Drosophila melanogaster bgm – Very long-chain-fatty-acid--CoA ligase bubblegum

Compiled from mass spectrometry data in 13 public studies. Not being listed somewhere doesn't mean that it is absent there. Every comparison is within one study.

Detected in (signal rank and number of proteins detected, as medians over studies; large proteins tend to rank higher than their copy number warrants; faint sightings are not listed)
larva: no. 500 of 5100 (2 studies, 260 to 740)
midgut: no. 410 of 1900 (2 studies, 150 to 670)
prepupa: no. 1100 of 6900 (1 study)
whole body: no. 1000 of 3100 (3 studies, 960 to 1300)
female reproductive tract: no. 840 of 1700 (1 study)
embryo: no. 840 of 1600 (1 study)
head: no. 1600 of 4600 (4 studies, 380 to 2000)
male accessory gland: no. 1100 of 1600 (1 study)

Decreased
fat body of third instar Drosophila melanogaster larvae; POLγ exonuclease-deficient mtDNA mutator vs tamas wild-type control: 1.6× (n=4)

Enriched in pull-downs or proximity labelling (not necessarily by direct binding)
NeutrAvidin pull-downs of biotinylated proteins from fat body of Drosophila melanogaster larvae 0 h after wing imaginal disc ablation; ER BirA*G3-ER vs cytosolic V5-TurboID labeling: 2.5× (n=3)